== ECD Uncharacterized protein in Gallus gallus ==

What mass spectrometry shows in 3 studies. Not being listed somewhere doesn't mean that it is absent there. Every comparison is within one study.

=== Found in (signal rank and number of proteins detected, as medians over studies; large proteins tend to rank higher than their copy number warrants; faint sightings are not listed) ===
• DT40 cells — no. 2700 of 5100 (2 studies, 2700 to 2800)
• chondrogenic micromass culture — no. 3000 of 5900 (1 study)

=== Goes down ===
• chondrogenic micromass cultures from chicken embryonic limb bud chondroprogenitor cells; day 15 vs day 1 of chondrogenic culture: 1.7-fold (n=3)
• chondrogenic micromass cultures from chicken embryonic limb bud chondroprogenitor cells; day 6 vs day 1 of chondrogenic culture: 2.3-fold (n=3)